# CTHT_0044760, homocitrate synthase in Chaetomium thermophilum [G0S969]

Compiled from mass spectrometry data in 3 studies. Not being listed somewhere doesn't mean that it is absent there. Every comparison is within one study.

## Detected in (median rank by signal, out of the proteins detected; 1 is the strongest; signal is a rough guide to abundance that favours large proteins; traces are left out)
  cultured cells; rank 110 of 5000 (1 study)
  mycelium; rank 300 of 3700 (1 study)

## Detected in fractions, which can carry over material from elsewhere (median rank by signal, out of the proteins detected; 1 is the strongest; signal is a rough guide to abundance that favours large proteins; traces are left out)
  cultured cells, high-molecular-weight SEC fractions; rank 330 of 3000 (1 study)